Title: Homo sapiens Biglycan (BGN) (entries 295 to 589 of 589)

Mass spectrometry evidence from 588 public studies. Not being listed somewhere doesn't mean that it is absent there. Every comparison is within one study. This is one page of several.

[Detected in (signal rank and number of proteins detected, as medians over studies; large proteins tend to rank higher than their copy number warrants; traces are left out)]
• peripheral blood mononuclear cells  rank 3800 of 6600 (1 study)
• CA1 region of hippocampus  rank 3400 of 5300 (1 study)
• BJ-5ta cells  rank 3900 of 6400 (1 study)
• SK-N-BE(2) cells  rank 4100 of 6800 (2 studies, 3900 to 4200)
• HT-29 cells  rank 4800 of 9100 (3 studies, 2200 to 5800)
• colon goblet cells  rank 4200 of 6800 (1 study)
• jejunal enteroids  rank 4200 of 6700 (1 study)
• foreskin fibroblasts  rank 4400 of 7200 (1 study)
• MD55A3 cells  rank 4600 of 7700 (1 study)
• embryonic stem cells  rank 5200 of 9000 (1 study)
• iPSC-derived midbrain progenitor cells  rank 4500 of 6700 (1 study)
• skin organoid epidermis  rank 4600 of 7100 (1 study)
• PEO1 cells  rank 4400 of 6300 (1 study)
• HFFF2 cells  rank 4500 of 6700 (1 study)
• NB1 cells  rank 4500 of 6700 (1 study)
• placenta barrier model  rank 4700 of 7000 (1 study)
• retinal pigment epithelium  rank 4800 of 7100 (1 study)
• LS180 cells  rank 6300 of 11000 (1 study)
• Huh7 cells  rank 6500 of 10000 (2 studies, 6400 to 6600)
• MDA-MB-468 cells  rank 7300 of 11000 (1 study)

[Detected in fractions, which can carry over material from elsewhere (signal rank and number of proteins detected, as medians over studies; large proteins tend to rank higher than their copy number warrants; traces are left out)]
• aorta, anion exchange late peak  rank 1 of 1200 (1 study)
• lung, insoluble fraction  rank 5 of 1400 (1 study)
• mesenchymal stromal cells, extracellular vesicles  rank 7 of 2200 (1 study)
• bone marrow mesenchymal stromal cells, culture medium  rank 10 of 1100 (2 studies, 5 to 15)
• aortic valve, core matrisome extract  rank 9 of 740 (1 study)
• LN-18 cells, culture medium  rank 8 of 510 (1 study)
• stem cells from human exfoliated deciduous teeth, culture medium  rank 18 of 2100 (1 study)
• HUVEC, culture medium  rank 22 of 3100 (1 study)
• aorta, whole extract  rank 14 of 1200 (1 study)
• bone marrow mesenchymal stem cells, culture medium  rank 12 of 760 (2 studies, 6 to 17)
• adipose-derived stem cells, culture medium  rank 12 of 700 (1 study)
• dermal fibroblasts, culture medium  rank 20 of 1500 (2 studies, 15 to 24)
• iPSC-derived cardiac fibroblast matrix, decellularized extracellular matrix  rank 44 of 5700 (1 study)
• cerebral cortex, microvessels  rank 47 of 6100 (1 study)
• brain, extracellular matrix  rank 22 of 1200 (1 study)
• lung scaffold, decellularized extracellular matrix  rank 14 of 480 (1 study)
• brain microvessels, microvessels  rank 27 of 1600 (1 study)
• palmar fascia, decellularized extracellular matrix  rank 14 of 430 (1 study)
• mesenchymal stem cells, culture medium  rank 25 of 950 (1 study)
• COLO 205 cells, culture medium  rank 47 of 2200 (1 study)
• omentum, extracellular matrix  rank 28 of 730 (1 study)
• cancer-associated fibroblasts, culture medium  rank 68 of 4100 (1 study)
• ASC52telo cells, extracellular vesicles  rank 65 of 3700 (1 study)
• dermis, guanidine-extractable matrix  rank 15 of 140 (1 study)
• articular cartilage explants, culture medium  rank 28 of 460 (1 study)
• aorta, anion exchange early peak  rank 46 of 1200 (1 study)
• adipose-derived mesenchymal stromal cells, culture medium  rank 40 of 870 (4 studies, 20 to 66)
• mesenchymal progenitors, culture medium  rank 19 of 190 (1 study)
• Wharton's jelly mesenchymal stem cells, culture medium  rank 16 of 120 (1 study)
• dental pulp stem cells, culture medium  rank 72 of 2300 (1 study)
• iPSC-derived cardiomyocytes, culture medium  rank 60 of 1500 (1 study)
• kidney tubulointerstitium, extracellular matrix-enriched fraction  rank 62 of 1500 (1 study)
• anterior tibialis tendon, fascicles  rank 14 of 78 (1 study)
• glomerulus, extracellular matrix-enriched fraction  rank 52 of 1100 (1 study)
• skin, soluble ECM extract  rank 44 of 700 (1 study)
• hBMSC-TERT cells, culture medium  rank 23 of 180 (1 study)
• aorta, heparin cation exchange peak  rank 75 of 1900 (1 study)
• palmar fascia, culture medium  rank 21 of 140 (1 study)
• placenta, extracellular matrix  rank 62 of 1100 (1 study)
• mesenchymal stromal cells, culture medium  rank 24 of 150 (1 study)
• adipose-derived mesenchymal stem cells, culture medium  rank 32 of 270 (1 study)
• lung, soluble fraction  rank 96 of 2300 (1 study)
• skin, cellular extract  rank 79 of 1500 (1 study)
• engineered vascular tissue, ECM-enriched extract (guanidine)  rank 200 of 7800 (1 study)
• atherosclerotic plaque, culture medium  rank 48 of 470 (1 study)
• vascular smooth muscle cells, extracellular matrix  rank 49 of 480 (1 study)
• lung, extracellular matrix  rank 40 of 320 (1 study)
• amniotic mesenchymal stem cells, culture medium  rank 82 of 970 (1 study)
• adipocytes, culture medium  rank 110 of 1600 (1 study)
• fimbria, extracellular matrix-enriched fraction  rank 30 of 110 (1 study)
• IMR-90 cells, culture medium  rank 49 of 270 (1 study)
• liver, RIPA-insoluble fraction  rank 120 of 1600 (1 study)
• spinal cord, insoluble fraction  rank 80 of 690 (1 study)
• cardiac fibroblasts, culture medium  rank 39 of 160 (1 study)
• osteochondral explant culture medium, culture medium  rank 65 of 450 (1 study)
• ovary, extracellular matrix-enriched fraction  rank 46 of 220 (1 study)
• fibroblasts, culture medium  rank 84 of 620 (1 study)
• engineered vascular tissue, soluble extract  rank 300 of 8100 (1 study)
• cardiac progenitor cells, extracellular vesicles  rank 110 of 960 (2 studies, 24 to 200)
• COLO 205 cells, extracellular vesicles  rank 180 of 2100 (1 study)
• urine, extracellular vesicles  rank 160 of 1700 (5 studies, 36 to 350)
• keratinocytes, culture medium  rank 140 of 1200 (1 study)
• HS-5 cells, culture medium  rank 190 of 1900 (1 study)
• endometrial stromal cells, culture medium  rank 110 of 620 (1 study)
• blood vessel organoids, secretome  rank 110 of 510 (1 study)
• lung fibroblasts, extracellular matrix  rank 140 of 850 (1 study)
• 3D bone model, culture medium  rank 240 of 2300 (1 study)
• brain microvascular endothelial cells, extracellular vesicles  rank 250 of 2200 (2 studies, 220 to 290)
• cerebellum, extracellular matrix  rank 110 of 390 (1 study)
• breast, extracellular matrix  rank 140 of 540 (1 study)
• breast fibroblasts, extracellular vesicles  rank 200 of 1100 (1 study)
• leukocyte- and platelet-rich fibrin, culture medium  rank 180 of 900 (1 study)
• carotid atherosclerotic plaque, extracellular vesicles  rank 190 of 980 (2 studies, 140 to 240)
• HUVEC, extracellular matrix deposit  rank 250 of 1700 (1 study)
• NB-19 cells, culture medium  rank 180 of 750 (1 study)
• HT-29 cells, culture medium  rank 360 of 2200 (1 study)
• cerebral cortex, insoluble fraction  rank 280 of 1200 (1 study)
• breast adipose tissue, extracellular vesicles  rank 420 of 2300 (1 study)
• liver, low-speed pellet  rank 540 of 3600 (1 study)
• lung cancer cell lines, culture medium  rank 680 of 4100 (1 study)
• angular gyrus, Sarkosyl-soluble fraction  rank 690 of 4000 (1 study)
• spinal cord, synaptoneurosomes  rank 830 of 5500 (1 study)
• PANC-1 cells, culture medium  rank 450 of 1600 (1 study)
• glioblastoma cells, culture medium  rank 540 of 2300 (1 study)
• liver, RIPA-soluble fraction  rank 540 of 2200 (1 study)
• blood plasma, depleted of abundant proteins  rank 560 of 2200 (3 studies, 330 to 1100)
• pancreatic stellate cells, culture medium  rank 560 of 2100 (1 study)
• brain, sarkosyl-insoluble fraction  rank 630 of 2500 (1 study)
• vascular smooth muscle cells, extracellular vesicles  rank 790 of 3900 (1 study)
• kidney organoids, extracellular matrix  rank 800 of 3500 (1 study)
• pancreatic cancer cell lines, culture medium  rank 880 of 4100 (1 study)
• pancreatic ductal adenocarcinoma cells, secretome  rank 770 of 3100 (1 study)
• liver, microsomes  rank 870 of 3800 (1 study)
• SK-N-BE(2)-C cells, plasma membrane  rank 1200 of 4900 (1 study)
• metastatic melanoma tissue, extracellular vesicles  rank 1600 of 6000 (1 study)
• fibroblasts, organelles  rank 1800 of 6700 (1 study)

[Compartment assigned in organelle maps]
• nucleus (UniProt gives secreted and extracellular space)  NCI-H1975 cells, SGBS adipocytes
• endoplasmic reticulum (UniProt gives secreted and extracellular space)  MRC-5 cells

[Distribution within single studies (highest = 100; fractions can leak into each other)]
• HCC1187 cells 100, HCC1569 cells 60, BT-549 cells 22, HCC70 cells 19, down to LCC2 cells 10
• MDA-MB-157 cells 100, HCC38 cells 22, SUM149PT cells 17, HCC1143 cells 12, down to T47D cells 8
• SUM185PE cells 100, MDA-MB-468 cells 77, MDA-MB-453 cells 71, HCC1937 cells 69, down to MDA-MB-231 cells 31
• HT-29 cells 100, induced pluripotent stem cells 10, RKO cells 4
• foreskin fibroblasts 100, embryoid bodies 96, embryonic stem cells 50
• foreskin fibroblasts 100, embryoid bodies 49, embryonic stem cells 34
• RPMI-7951 cells 100, SK-MEL-1 cells 10, G-361 cells 9, SK-MEL-3 cells 8, down to A375 cells 5
• SK-N-AS cells 100, Jurkat cells 16, CAL-33 cells 14, HEK293T cells 10
• skull 100, vertebra 15, pelvis 8
• PH5CH hepatocytes 100, SNU-182 cells 89, Hep3B cells 49, HuH-6 cells 49, down to HLE cells 3
• cancer-associated fibroblasts culture medium 100, colorectal cancer cell lines culture medium 14, lung cancer cell lines culture medium 14, pancreatic cancer cell lines culture medium 12
• PH5CH cells 100, SNU-182 cells 89, Huh-6 cells 50, Hep3B cells 50, down to HLE cells 3
• NCI-H23 cells culture medium 100, NCI-H1437 cells culture medium 12, NCI-H1975 cells culture medium 6
• gastric tumor stroma 100, gastric tumor tissue immune cells 25
• fractions of aorta: anion exchange late peak 100, whole extract 8, anion exchange early peak 3
• fractions of aorta: anion exchange late peak 100, whole extract 5, heparin cation exchange peak 2

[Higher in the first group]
• human A375 melanoma cells | vemurafenib (24 h) vs untreated | 5.1x (n=3)
• human A673 Ewing sarcoma cells with doxycycline-inducible EWSR1-FLI1 shRNA | doxycycline-induced EWSR1-FLI1 knockdown vs untreated | 2.6x (n=3)
• aqueous humor from cataract surgery patients | exfoliation syndrome vs cataract with glaucoma | 2.2x (n=5)
• human ASC/TERT1 adipose-derived mesenchymal stem cells carrying an empty vector | osteogenic induction for 14 days vs growth medium (day 0), mock control cells | 23x (n=3)
• human ASC/TERT1 adipose-derived mesenchymal stem cells carrying a control shRNA vector | osteogenic induction for 14 days vs growth medium (day 0), control shRNA cells | 10x (n=3)
• high-abundance-protein-depleted serum from adult humans | COVID-19 patients vs healthy controls | 1.3x (n=7)
• primary human brain microvascular endothelial cells expanded in culture | 100 µM paraquat (24 h) vs untreated | 4.2x (n=3)
• colorectal carcinoma tissue vs colorectal adenoma tissue | colorectal cancer vs adenoma | 5x (n=30)
• primary human coronary artery endothelial cells cultured for 7 days | 1% O2 vs 20% O2 for 7 days | 2.3x (n=5)
• extracellular matrix purified from cultured human dermal fibroblasts with inducible shRNA, treated with sorbitol | doxycycline-induced anti-PRSS35 shRNA vs anti-PRSS35 shRNA without doxycycline (DMSO) | 2x (n=3)
• embryoid bodies differentiated from human H9 embryonic stem cells vs human H9 embryonic stem cells | embryoid body differentiation vs undifferentiated stem cells | 1.9x (n=3)
• embryoid bodies differentiated from human HS980 embryonic stem cells vs human HS980 embryonic stem cells | embryoid body differentiation vs undifferentiated stem cells | 1.4x (n=3)
• esophageal biopsies from humans | Barrett's esophagus vs normal esophagus | 3x (n=5)
• esophageal epithelial biopsies from adults | eosinophilic esophagitis vs healthy control | 2.3x (n=10)
• laser-microdissected epithelial cells from human fallopian tube lesions and high-grade serous carcinoma | invasive carcinoma vs FOXJ1-negative epithelium | 2.3x (n=6)
• human foreskin fibroblasts (HFF) | 1 uM niclosamide vs DMSO | 2.6x (n=3, technical repeats)
• human foreskin fibroblasts (HFF) | 10 uM niclosamide vs DMSO | 3.7x (n=3, technical repeats)
• conditioned medium of patient-derived human glioblastoma cell lines MGG4, MGG6 and MGG8 | differentiated glioma cells vs glioma stem-like cells | 9x (n=3)
• human Hep3B hepatoma cells with endogenous PNPLA3 (HiBiT-tagged) | PNPLA3-I148M vs wild-type PNPLA3 | 1.3x (n=8)
• human HFFF-TERT fibroblasts | MG132 (from 2 h after infection) vs no MG132, in vaccinia virus infection at 12 h | 2.3x (n=3)
• human HT-1080 fibrosarcoma cells | RSL3 vs vehicle (DMSO) | 1.5x (n=3)
• human Huh7 hepatoma cells | 1 mM FAC vs untreated | 1.8x (n=4)
• human Huh7 hepatoma cells | 10 mM FAC vs untreated | 3.4x (n=4)
• human Huh7 hepatoma cells | 1 mM FAC with copper vs untreated | 2.1x (n=4)
• human Huh7 hepatoma cells | 10 mM FAC with copper vs untreated | 3.3x (n=4)
• human hiPSC-derived Ngn2-induced neurons vs human hiPSCs | Ngn2-induced neurons (18 days) vs hiPSCs | 5.4x (n=2)
• human iPSC-derived NGN2-induced glutamatergic neurons | differentiation time point 10 vs time point 1 | 95x (n=2)
• H9 human embryonic stem cells differentiating into induced neurons by NGN2 induction | day 6 vs day 0 of neuronal differentiation | 1.4x (n=2)
• decellularized extracellular matrix deposited by iPSC-derived cardiac fibroblasts | pro-fibrotic conditions (no bFGF, higher seeding density) vs control (bFGF) | 1.7x (n=3)
• human iPSC-derived cardiomyocytes | day 60 vs day 5 of maturation, wild type | 14x (n=3)
• human iPSC-derived cardiomyocytes | day 60 vs day 5 of maturation, cTnC D65A mutant | 15x (n=3)
• human iPSC-derived endothelial cells vs human induced pluripotent stem cells | iPSC-derived endothelial cells (day 21) vs undifferentiated iPSCs | quantified only in iEC (n=3)
• human K562 chronic myeloid leukemia cells and their imatinib-resistant derivative ImR | imatinib-resistant ImR vs parental K562, both drug-free | 1.4x (n=4)
• formalin-fixed paraffin-embedded kidney transplant biopsies from patients | T-cell-mediated rejection vs stable graft function control | 4.3x (n=5, technical repeats)
• iPSC-derived kidney organoids at day 25 of differentiation | hypoxia (1% O2, 48 h) then 5-day normoxic recovery vs normoxia at day 25 | 1.5x (n=4)
• kidney organoids differentiated from human induced pluripotent stem cells | day 34 vs day 22 of differentiation | 4.2x (n=3)
• culture medium of human kidney PDGFRβ+ mesenchymal cells | TGF-β1 (24 h) vs untreated | 1.8x (n=3)
• culture medium of human kidney PDGFRβ+ mesenchymal cells | TGF-β1 (48 h) vs untreated | 2.5x (n=3)
• culture medium of human kidney PDGFRβ+ mesenchymal cells | TGF-β1 (72 h) vs untreated | 3.4x (n=3)
• culture medium of human kidney PDGFRβ+ mesenchymal cells | TGF-β1 (96 h) vs untreated | 3.8x (n=3)
• RIPA-soluble protein fraction of human liver tissue | severe alcohol-related hepatitis vs healthy liver | 3x (n=11)
• conditioned medium of human LX-2 hepatic stellate cell line | TGF-β1 vs untreated | 8.6x (n=4)
• human MDA-MB-231 triple-negative breast cancer cells | cisplatin-resistant vs cisplatin-sensitive | 1.8x (n=3)
• human MDA-MB-231 triple-negative breast cancer cells | cisplatin-resistant vs cisplatin-sensitive | 1.9x (n=3)
• primary human myotubes differentiated in culture from skeletal muscle myoblasts in serum-free medium | IGF1 supplementation vs none, day 3 of differentiation | 1.6x (n=4)
• primary human myotubes differentiated in culture from skeletal muscle myoblasts in serum-free medium | IGF1 supplementation vs none, day 9 of differentiation | 1.7x (n=4)
• primary human myotubes differentiated in culture from skeletal muscle myoblasts in serum-free medium | day 10 vs day 1 of differentiation, with IGF1 | 4.4x (n=4)
• conditioned medium of immortalized Duchenne muscular dystrophy human myotubes | TGFb1 (20 ng/ml, 5 h) vs untreated, both with control siRNA | 8.3x (n=3)
• conditioned medium of immortalized Duchenne muscular dystrophy human myotubes | TGFb1 (20 ng/ml, 5 h) vs untreated, both with SETDB1 knockdown | 13x (n=3)
• formalin-fixed paraffin-embedded pancreas tissue from people | pancreatoblastoma vs normal | 2x (n=9)
• formalin-fixed paraffin-embedded pancreas tissue from people | pancreatic ductal adenocarcinoma vs normal | 6x (n=9)
• pancreatic cells differentiated in vitro from human embryonic stem cell line HUES8 | day 59 duct-like organoids vs day 13 pancreatic progenitors | 1.6x (n=3)
• conditioned medium of human pancreatic stellate cells | PDGFB vs DMSO | 1.5x (n=3)
• conditioned medium of placenta-derived mesenchymal stromal cells from human donors | IL-1β priming vs unprimed | 1.9x (n=3)
• human POE Ewing sarcoma cells with doxycycline-inducible EWSR1-FLI1 shRNA | doxycycline-induced EWSR1-FLI1 knockdown vs untreated | 1.9x (n=3)
• laser-microdissected cells from formalin-fixed prostate tissue of a patient with signet ring cell carcinoma | signet ring carcinoma cells vs non-cancerous epithelial cells | 1.9x (n=3)
• human ReNcell neural stem cells differentiated into neurons | day 8 vs day 0 of neuronal induction, 3D culture | 1.8x (n=2)
• human ReNcell neural stem cells differentiated into neurons | day 18 vs day 0 of neuronal induction, 3D culture | 2.1x (n=2)
• human RH-1 Ewing sarcoma cells with doxycycline-inducible EWSR1-FLI1 shRNA | doxycycline-induced EWSR1-FLI1 knockdown vs untreated | 2.5x (n=3)
• right ventricular myocardium of human hearts | HFrEF with right ventricular dysfunction vs non-failing donor hearts | 2.3x (n=10)
• in vitro differentiated human SGBS adipocytes | 10 µM TBBPA vs DMSO (8 days) | 2.9x (n=4)
• human SK-N-BE2 neuroblastoma cells | VZV infection (22 h) vs uninfected | 2.8x (n=4)
• human SK-N-BE2 neuroblastoma cells | VZV infection (30 h) vs uninfected | 2.4x (n=4)
• formalin-fixed paraffin-embedded soft tissue sarcoma tumours from patients | leiomyosarcoma vs undifferentiated pleomorphic sarcoma | 3.5x (n=10)
• 3D aggregates of human embryonic stem cell-derived cardiomyocytes (H9 line), 60 days old | sham-irradiated cultures at 7 days vs 1 day | 5.5x (n=5)
• formalin-fixed paraffin-embedded testis biopsies from men with azoospermia | Sertoli cell only syndrome vs obstructive azoospermia with normal spermatogenesis | 1.5x (n=9)
• uterine fibroid tissue from women undergoing surgery vs uterine myometrium tissue from women undergoing surgery for uterine fibroids | fibroid vs myometrium | 1.5x (n=39)
• decalcified lumbar vertebral cancellous bone from human cadavers | osteoblastic vs osteolytic prostate cancer bone metastasis | 1.9x (n=14)
• visceral abdominal adipose tissue of adults | severe obesity vs non-obese controls | 1.9x (n=16)
• laser-microdissected formalin-fixed post-mortem human brain tissue | MS chronic inactive lesion vs control white matter | 8.6x (n=3)

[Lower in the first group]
• human A375 melanoma cells | riboflavin-deficient vs 1 µM riboflavin medium, 144 h | quantified only in riboflavin 144 h (n=5)
• conditioned medium of human adipocytes differentiated in culture from adipose-derived stem cells | HSL siRNA knockdown vs control GFP siRNA | 2.8x (n=8)
• conditioned serum-free medium of human adipose-derived mesenchymal stem cells | electrical stimulation vs unstimulated | 3x (n=3)
• adrenal gland tissue from children | adrenocortical tumour vs normal adrenal tissue | 2.8x (n=32)
• albumin-depleted amniotic fluid from pregnant women | about 31-33 weeks vs about 20 weeks of gestation | 1.9x (n=7)
• concentrated conditioned medium of human bone marrow-derived multipotent stromal cells cultured in serum-free medium | CHIR99021 vs untreated | 1.5x (n=4)
• concentrated conditioned medium of human bone marrow-derived multipotent stromal cells cultured in serum-free medium | CHIR99021 plus IFN-gamma vs untreated | 1.6x (n=4)
• extracellular vesicles released by primary human brain microvascular endothelial cells grown in culture | 50 µM morphine (24 h) vs untreated | 1.6x (n=3)
• human pluripotent stem cell-derived cardiac organoids | directed maturation protocol vs serum-free protocol | 1.6x (n=4)
• human carotid artery tissue | complicated lesion vs atheromatous plaque | quantified only in atheroma (n=5)
• chondrocytes freshly isolated from knee cartilage of people with osteoarthritis | high-grade (degraded) vs low-grade (intact) cartilage from the same patients | 1.3x (n=68)
• brain microvessels isolated from post-mortem human cortex | development group (neonates and infants) vs children and adults | 1.7x (n=10)
• colon tissue from colorectal cancer patients | colorectal cancer tumor vs adjacent normal tissue | 2.4x (n=45)
• colorectal adenocarcinoma tissue of colorectal cancer patients vs colonic mucosa of colorectal cancer patients | colorectal adenocarcinoma vs matched benign colonic mucosa | 1.6x (n=15)
• secreted proteins in serum-free culture supernatant of primary human dermal fibroblasts | P2 + P5 peptides vs untreated | quantified only in control (n=3)
• cultured human dermal microvascular endothelial cells from foreskin | 100 µM vemurafenib vs DMSO control (1 h) | 1.8x (n=3)
• adipocytes differentiated in culture from stromal vascular fraction cells of human subcutaneous adipose tissue | rosiglitazone vs solvent control | 3.9x (n=7)
• human HFF-1 foreskin fibroblast cells | monkeypox virus infection (24 h) vs mock infection (24 h) | quantified only in mock 24 h (n=5)
• human HFFF-TERT fibroblasts | vaccinia virus 12 h vs 18 h mock | 1.7x (n=3)
• human HFFF-TERT fibroblasts | vaccinia virus 18 h vs 18 h mock | 1.8x (n=3)
• human HFFF-TERT telomerase-immortalised foreskin fibroblasts | MVA infection (4 h) vs mock-infected | 2.6x (n=2)
• human HFFF-TERT telomerase-immortalised foreskin fibroblasts | MVA infection (8 h) vs mock-infected | 2.9x (n=2)
• human HFFF-TERT telomerase-immortalised foreskin fibroblasts | MVA infection (12 h) vs mock-infected | 4.6x (n=2)
• human HFFF-TERT telomerase-immortalised foreskin fibroblasts | MVA infection (18 h) vs mock-infected | 3.2x (n=2)
• human HFFF-TERT telomerase-immortalised foreskin fibroblasts | MVA infection with cytosine arabinoside (18 h) vs mock-infected | 3x (n=2)
• human HMC3 microglial cells | narciclasine (24 h) vs DMSO | 2.6x (n=3)
• human HMC3 microglial cells | Torin2 (24 h) vs DMSO | 1.7x (n=3)
• secreted proteins in serum-free conditioned medium of human HS-5 bone marrow stromal cells | LYN knockout vs wild type | quantified only in LYN WT (n=3)
• proliferative early-passage human IMR90 lung fibroblasts | Inflachromene (5 days) vs untreated | 1.6x (n=3)
• H9 human embryonic stem cells differentiating into induced neurons by NGN2 induction | day 2 vs day 0 of neuronal differentiation | 1.6x (n=2)
• H9 human embryonic stem cells differentiating into induced neurons by NGN2 induction | day 12 vs day 0 of neuronal differentiation | 1.9x (n=2)
• human induced pluripotent stem cells 201B7 vs human dermal fibroblasts HDF1388 in culture | iPSC 201B7 vs parental dermal fibroblasts | 4.2x (n=3)
• infrarenal abdominal aorta tissue from human adults | aneurysm tissue without thrombus vs control aorta | 1.6x (n=5)
• human iPSC-derived microglia-like cells | 1000 nM PTN vs untreated | 1.9x (n=4)
• fresh-frozen tumour tissue from patients with liver or bile duct cancers | hepatocellular carcinoma vs intrahepatic cholangiocarcinoma on normal liver | 5.5x (n=6)
• human LNCaP prostate cancer cells vs human RWPE-1 benign prostate epithelial cells | LNCaP prostate cancer cells vs benign RWPE-1 cells, both in MEM | quantified only in RWPE-1 MEM (n=3)
• surgically resected lung tissue from lung adenocarcinoma patients | lung adenocarcinoma vs matched adjacent normal lung | 3.6x (n=22)
• lung tissue of non-small cell lung cancer patients | lung tumor vs normal tumor-adjacent tissue | 2.2x (n=25)
• human MCF7 breast cancer cells | long-term estrogen-deprived (LTED) vs parental, both serum-starved and unstimulated | quantified only in parental 0 min (n=3)
• human MCF7 breast cancer cells | tamoxifen-resistant (TAMR) vs parental, both serum-starved and unstimulated | quantified only in parental 0 min (n=3)
• human MCF7 breast cancer cells | long-term estrogen-deprived (LTED) cells in their own estrogen-free medium vs parental cells in normal medium | quantified only in parental (n=3)
• human MCF7 breast cancer cells | tamoxifen-resistant (TAMR) cells with 4-hydroxytamoxifen vs parental cells in normal medium | quantified only in parental (n=3)
• human MD55A3 melanoma cells | IFNγ (250 U/ml, 48 h) vs untreated | quantified only in Untreated (n=2)
• human NB1 neuroblastoma cells | ALKAL2 with lorlatinib vs ALKAL2 alone, 24 h | 1.6x (n=2)
• conditioned medium of human pancreatic stellate cells | SHP099 vs DMSO | 1.8x (n=3)
• conditioned medium of human pancreatic stellate cells | crenolanib vs PDGFB | 1.7x (n=3)
• human PC3 prostate cancer cells vs human RWPE-1 benign prostate epithelial cells | PC3 prostate cancer cells vs benign RWPE-1 cells, both in MEM | quantified only in RWPE-1 MEM (n=3)
• human RD embryonal rhabdomyosarcoma cells | STAU1 knockdown vs control | 4x (n=3)
• human induced pluripotent stem cell-derived retinal pigment epithelium monolayers | 12 h after enzymatic dissociation vs undissociated monolayer | 1.6x (n=3)
• human induced pluripotent stem cell-derived retinal pigment epithelium monolayers | 48 h after enzymatic dissociation vs undissociated monolayer | 1.7x (n=3)
• human SH-SY5Y neuroblastoma cells | differentiation for 10 days vs undifferentiated, wild type | 6.4x (n=3)
• skin biopsies of human volunteers and psoriasis patients | psoriatic lesional skin vs healthy skin | 5.1x (n=5)
• full-thickness skin biopsies from leg wounds of healthy older adults | 2 days after wounding vs 1 day after wounding | 1.5x (n=14)
• full-thickness skin biopsies from leg wounds of healthy older adults | 7 days after wounding vs 1 day after wounding | 1.5x (n=14)
• sonicate fluid from arthroplasty components removed at revision surgery from people | periprosthetic joint infection vs non-infectious arthroplasty failure | 2.9x (n=24)
• human TOV-112D ovarian cancer cells treated with transfection reagent | tRNALeu(TAA) transfection vs no tRNA, both with 100 nM camptothecin | 1.8x (n=3)
• primary human umbilical vein endothelial cells (HUVEC) cultured in vitro | 1 mM glyoxal (48 h) vs untreated | 2.8x (n=4)
• urine of adult people | CKD stage 5 vs healthy controls | 5.6x (n=6)
• urine of people in living kidney transplantation | recipients 4 weeks after transplantation vs donors before transplantation | 3.4x (n=23)

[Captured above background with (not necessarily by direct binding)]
• human cerebrospinal fluid peptides in the flow-through of mixed-mode anion exchange glycopeptide enrichment | nanoparticle set B enrichment vs no nanoparticles | 5.4x (n=2)
• GFP-Trap pull-downs from lentivirally transduced human HUVECs | mEGFP-SEC22B pull-down vs mEGFP alone pull-down | quantified only in SEC22B-GFP (n=3)

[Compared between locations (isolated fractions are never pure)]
• guanidine-HCl extracts of thoracic aortic aneurysm tissue from patients | anion exchange late peak vs protein extract | 12x higher (n=3)
• guanidine-HCl extracts of thoracic aortic aneurysm tissue from patients | anion exchange early peak vs protein extract | 3.1x lower (n=3)
• guanidine-HCl extracts of thoracic aortic aneurysm tissue from patients | anion exchange late peak vs early peak | 40x higher (n=3)
• guanidine-HCl extracts of thoracic aortic aneurysm tissue from patients | heparin cation exchange peak vs protein extract | 2.5x lower (n=4)
• Homo sapiens culture medium | CAF secretome vs colorectal cancer cell secretome | 4.4x higher (n=9)
• Homo sapiens cardiac progenitor cells extracellular vesicles | P1 subpopulation vs unfractionated bulk sEVs | 3.3x lower (n=4)
• Homo sapiens cardiac progenitor cells extracellular vesicles | P3 subpopulation vs unfractionated bulk sEVs | 2.1x higher (n=4)
• small extracellular vesicles from human cardiac progenitor cell cultures, SEC-separated | P1 vs P2 subpopulation | 3.9x lower (n=4)
• cortical brain tissue of healthy adult humans | isolated cerebral vessels vs bulk cortical tissue | 14x higher (n=4)
• Homo sapiens cerebrospinal fluid | extracellular vesicles vs input CSF | 3.2x higher (n=2, technical repeats)
• Homo sapiens | cultured fibroblasts vs cultured keratinocytes | quantified only in fibroblasts (n=5)
• Homo sapiens | fibroblastic focus vs adjacent alveoli | 2.7x higher (n=6)
• laser-capture microdissected formalin-fixed lung tissue from humans | fibroblastic foci vs IPF alveoli | 5.2x higher (n=12)
• Homo sapiens | foreskin fibroblasts vs H9 embryonic stem cells | 2x higher (n=3)
• Homo sapiens | foreskin fibroblasts vs HS980 embryonic stem cells | 2.9x higher (n=3)
• Homo sapiens | hepatic stellate cells vs hepatocytes | 7.8x higher (n=3)
• Homo sapiens | HepG2 cells vs PH5CH hepatocytes | quantified only in PH5CH (n=3)
• Homo sapiens | HLE cells vs PH5CH hepatocytes | 30x lower (n=3)
• Homo sapiens | HT-29 cells vs iPSCs | 10x higher (n=3)
• laser-microdissected formalin-fixed paraffin-embedded lung sections from people with idiopathic pulmonary fibrosis | blood vessels vs alveoli | 12x higher (n=3)
• serum-free conditioned medium of human MRC5 lung fibroblasts | extracellular vesicle fraction vs soluble factor fraction | 2.2x lower (n=5)
• human neural stem cells | nucleus vs whole cell input | 4.5x higher (n=4)
• Homo sapiens | stroma vs tumor epithelium | 14x higher (n=15)
• Homo sapiens | skull vs pelvis | 13x higher (n=15)
• Homo sapiens | skull vs vertebra | 6.9x higher (n=15)
• Homo sapiens | tumor cell compartment vs stroma compartment, primary tumor | 33x lower (n=12)
• Homo sapiens | subacromial bursa vs supraspinatus tendon | 2.7x lower (n=7)
• Homo sapiens | fibroblast-like synoviocytes vs mesenchymal stromal cells | 5.5x lower (n=5)
• Homo sapiens | visceral vs subcutaneous adipose tissue | 2x higher (n=32)
• Homo sapiens | whole adipose tissue vs stromal vascular fraction | 3.4x higher (n=7)